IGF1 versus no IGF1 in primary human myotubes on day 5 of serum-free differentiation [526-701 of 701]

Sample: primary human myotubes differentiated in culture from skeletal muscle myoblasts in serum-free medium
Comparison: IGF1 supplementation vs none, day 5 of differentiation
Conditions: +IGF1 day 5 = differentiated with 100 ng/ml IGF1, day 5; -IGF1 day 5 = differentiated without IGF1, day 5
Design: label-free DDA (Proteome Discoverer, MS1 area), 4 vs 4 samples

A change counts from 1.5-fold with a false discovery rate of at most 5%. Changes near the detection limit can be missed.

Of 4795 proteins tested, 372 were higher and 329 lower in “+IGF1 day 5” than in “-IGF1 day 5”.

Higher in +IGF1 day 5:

| Gene | Fold | Replicates agreeing | q |
| --- | --- | --- | --- |
| TGFBI | 1.7x | 4/4 | 0.01 |
| SH3BGR | 1.7x | 4/4 | 0.02 |
| HSPB1 | 1.7x | 4/4 | 0.006 |
| TRIM16 | 1.7x | 4/4 | 0.01 |
| UFM1 | 1.7x | 4/4 | 0.009 |
| PEA15 | 1.7x | 4/4 | 0.005 |
| ARPP21 | 1.7x | 4/4 | 0.05 |
| GABARAPL2 | 1.7x | 4/4 | 0.009 |
| DYNLRB1 | 1.7x | 4/4 | 0.01 |
| HRC | 1.7x | 4/4 | 0.007 |
| SLC7A1 | 1.7x | 4/4 | 0.005 |
| DOCK11 | 1.7x | 4/4 | 0.005 |
| ARF5 | 1.7x | 4/4 | 0.005 |
| COMMD1 | 1.7x | 4/4 | 0.02 |
| NUTF2 | 1.7x | 4/4 | 0.03 |
| TSC2 | 1.7x | 4/4 | 0.01 |
| STYXL2 | 1.7x | 4/4 | 0.03 |
| NOL3 | 1.7x | 4/4 | 0.005 |
| WDR36 | 1.7x | 4/4 | 0.002 |
| TNNI1 | 1.6x | 4/4 | 0.01 |
| MYH2 | 1.6x | 4/4 | 0.007 |
| HACD1 | 1.6x | 4/4 | 0.01 |
| CFL2 | 1.6x | 4/4 | 0.006 |
| WNK2 | 1.6x | 4/4 | 0.03 |
| WDR77 | 1.6x | 4/4 | 0.01 |
| ATP2A2 | 1.6x | 4/4 | 0.002 |
| TBC1D17 | 1.6x | 4/4 | 0.007 |
| UCHL3 | 1.6x | 4/4 | 0.004 |
| ATP2A1 | 1.6x | 4/4 | 0.01 |
| OBSCN | 1.6x | 4/4 | 0.02 |
| PI4K2A | 1.6x | 4/4 | 0.004 |
| ME1 | 1.6x | 4/4 | 0.005 |
| HABP4 | 1.6x | 4/4 | 0.03 |
| FHL1 | 1.6x | 4/4 | 0.005 |
| TUBA1A | 1.6x | 4/4 | 0.004 |
| CLPTM1 | 1.6x | 4/4 | 0.007 |
| CFL1 | 1.6x | 4/4 | 0.005 |
| NUDT9 | 1.6x | 4/4 | 0.02 |
| CD36 | 1.6x | 4/4 | 0.01 |
| DIP2C | 1.6x | 4/4 | 0.02 |
| HSPB3 | 1.6x | 4/4 | 0.007 |
| TRIM38 | 1.6x | 4/4 | 0.03 |
| PARN | 1.6x | 4/4 | 0.02 |
| PDLIM3 | 1.6x | 4/4 | 0.005 |
| RPS27A | 1.6x | 4/4 | 0.005 |
| CLTB | 1.6x | 4/4 | 0.01 |
| RPL35 | 1.6x | 4/4 | 0.003 |
| SORBS1 | 1.6x | 4/4 | 0.02 |
| CNBP | 1.6x | 4/4 | 0.02 |
| SETD7 | 1.6x | 4/4 | 0.006 |
| REEP1 | 1.6x | 4/4 | 0.04 |
| NUDCD2 | 1.6x | 4/4 | 0.03 |
| BPHL | 1.6x | 4/4 | 0.008 |
| HSPB8 | 1.6x | 4/4 | 0.04 |
| NES | 1.6x | 4/4 | 0.005 |
| MEF2C | 1.6x | 4/4 | 0.01 |
| TUBB6 | 1.6x | 4/4 | 0.004 |
| PELO | 1.6x | 4/4 | 0.01 |
| PALM2AKAP2 | 1.6x | 4/4 | 0.02 |
| ITPA | 1.6x | 4/4 | 0.008 |
| PFKM | 1.6x | 4/4 | 0.002 |
| TNNT2 | 1.6x | 4/4 | 0.03 |
| PADI2 | 1.6x | 4/4 | 0.009 |
| UNC45B | 1.6x | 4/4 | 0.005 |
| ABLIM3 | 1.6x | 4/4 | 0.009 |
| SYAP1 | 1.6x | 4/4 | 0.03 |
| DOK3 | 1.6x | 4/4 | 0.03 |
| RRM1 | 1.6x | 4/4 | 0.05 |
| PFDN5 | 1.6x | 4/4 | 0.04 |
| ACTA1 | 1.6x | 4/4 | 0.02 |
| CWC27 | 1.6x | 3/3 | 0.005 |
| UBE2L5 | 1.6x | 4/4 | 0.005 |
| INPPL1 | 1.5x | 4/4 | 0.01 |
| MICAL1 | 1.5x | 4/4 | 0.006 |
| PPME1 | 1.5x | 4/4 | 0.007 |
| SUGT1 | 1.5x | 4/4 | 0.006 |
| SUGP2 | 1.5x | 4/4 | 0.02 |
| RPLP2 | 1.5x | 4/4 | 0.01 |
| LEMD3 | 1.5x | 4/4 | 0.007 |
| RDH11 | 1.5x | 4/4 | 0.009 |
| PRUNE1 | 1.5x | 4/4 | 0.007 |
| RPL32 | 1.5x | 4/4 | 0.003 |
| EIF1AY | 1.5x | 2/2 | 0.01 |
| MYOZ2 | 1.5x | 4/4 | 0.02 |
| USP4 | 1.5x | 4/4 | 0.04 |
| IRGQ | 1.5x | 4/4 | 0.006 |
| CCDC88A | 1.5x | 4/4 | 0.003 |
| MRPS14 | 1.5x | 4/4 | 0.009 |
| SYNGR2 | 1.5x | 4/4 | 0.005 |
| SETD3 | 1.5x | 4/4 | 0.02 |
| TIMM21 | 1.5x | 4/4 | 0.01 |
| WDR37 | 1.5x | 4/4 | 0.02 |
| PBXIP1 | 1.5x | 4/4 | 0.007 |
| PRORP | 1.5x | 4/4 | 0.04 |
| PPP3R1 | 1.5x | 4/4 | 0.005 |
| BZW2 | 1.5x | 4/4 | 0.005 |
| DYRK1A | 1.5x | 4/4 | 0.04 |
| NME1 | 1.5x | 4/4 | 0.004 |
| TUBB1 | 1.5x | 4/4 | 0.02 |
| TRIT1 | 1.5x | 4/4 | 0.007 |
| SYNC | 1.5x | 4/4 | 0.006 |
| ZEB1 | 1.5x | 4/4 | 0.02 |
| FBLIM1 | 1.5x | 4/4 | 0.04 |
| UMPS | 1.5x | 4/4 | 0.01 |
| RPRD2 | 1.5x | 4/4 | 0.007 |
| CKB | 1.5x | 4/4 | 0.008 |
| PPA1 | 1.5x | 4/4 | 0.003 |
| GOLIM4 | 1.5x | 4/4 | 0.03 |
| NAPG | 1.5x | 4/4 | 0.005 |

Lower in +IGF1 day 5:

| Gene | Fold | Replicates agreeing | q |
| --- | --- | --- | --- |
| PDCD4 | 1.6x | 4/4 | 0.004 |
| PDS5B | 1.6x | 4/4 | 0.008 |
| BAZ1B | 1.6x | 4/4 | 0.03 |
| RAP2B | 1.6x | 4/4 | 0.005 |
| FAF2 | 1.6x | 4/4 | 0.005 |
| CCNY | 1.6x | 4/4 | 0.005 |
| CYGB | 1.6x | 4/4 | 0.01 |
| EEA1 | 1.6x | 4/4 | 0.002 |
| GNA11 | 1.6x | 4/4 | 0.005 |
| ITGB3 | 1.6x | 4/4 | 0.004 |
| SNTB2 | 1.6x | 4/4 | 0.008 |
| PGM2 | 1.6x | 4/4 | 0.01 |
| CNRIP1 | 1.6x | 4/4 | 0.02 |
| TBC1D10B | 1.6x | 4/4 | 0.008 |
| NNMT | 1.6x | 4/4 | 0.003 |
| TTC3 | 1.6x | 4/4 | 0.007 |
| RNMT | 1.6x | 4/4 | 0.008 |
| EHD3 | 1.6x | 4/4 | 0.03 |
| MRPL15 | 1.6x | 4/4 | 0.009 |
| TPBG | 1.6x | 4/4 | 0.02 |
| DPP7 | 1.6x | 4/4 | 0.008 |
| GNAQ | 1.6x | 4/4 | 0.005 |
| TRMT112 | 1.5x | 4/4 | 0.004 |
| PURA | 1.5x | 4/4 | 0.02 |
| RBMXL1 | 1.5x | 4/4 | 0.03 |
| LGALS8 | 1.5x | 4/4 | 0.007 |
| PTGES | 1.5x | 4/4 | 0.005 |
| PLS3 | 1.5x | 4/4 | 0.005 |
| HTRA3 | 1.5x | 4/4 | 0.03 |
| APPL2 | 1.5x | 4/4 | 0.01 |
| SFXN1 | 1.5x | 4/4 | 0.007 |
| UBE2I | 1.5x | 4/4 | 0.008 |
| TSPO | 1.5x | 4/4 | 0.006 |
| PNPLA2 | 1.5x | 4/4 | 0.005 |
| NTM | 1.5x | 4/4 | 0.005 |
| NOC3L | 1.5x | 4/4 | 0.02 |
| SLC25A10 | 1.5x | 4/4 | 0.04 |
| ALDH3A2 | 1.5x | 4/4 | 0.005 |
| FBXO7 | 1.5x | 4/4 | 0.03 |
| CAVIN2 | 1.5x | 4/4 | 0.005 |
| RYR3 | 1.5x | 4/4 | 0.02 |
| FDXR | 1.5x | 4/4 | 0.005 |
| FBL | 1.5x | 4/4 | 0.01 |
| BCAT2 | 1.5x | 4/4 | 0.02 |
| RIMBP3C | 1.5x | 4/4 | 0.01 |
| ERO1A | 1.5x | 4/4 | 0.004 |
| PXMP2 | 1.5x | 4/4 | 0.006 |
| CHCHD6 | 1.5x | 4/4 | 0.005 |
| DNAJC10 | 1.5x | 4/4 | 0.002 |
| RNF14 | 1.5x | 4/4 | 0.01 |
| CNN2 | 1.5x | 4/4 | 0.009 |
| DLST | 1.5x | 4/4 | 0.004 |
| NUP88 | 1.5x | 4/4 | 0.01 |
| TPM4 | 1.5x | 4/4 | 0.003 |
| NFIC | 1.5x | 4/4 | 0.03 |
| NOTCH3 | 1.5x | 4/4 | 0.01 |
| TCF4 | 1.5x | 4/4 | 0.008 |
| MAP2K4 | 1.5x | 4/4 | 0.04 |
| CMBL | 1.5x | 4/4 | 0.01 |
| PHYHD1 | 1.5x | 4/4 | 0.01 |
| PKD2 | 1.5x | 4/4 | 0.01 |
| FAS | 1.5x | 4/4 | 0.04 |
| L1CAM | 1.5x | 4/4 | 0.02 |
| LYZ | 1.5x | 4/4 | 0.04 |
| APOBEC3C | 1.5x | 4/4 | 0.05 |
| CD82 | 1.5x | 4/4 | 0.008 |
| BUD31 | 1.5x | 4/4 | 0.01 |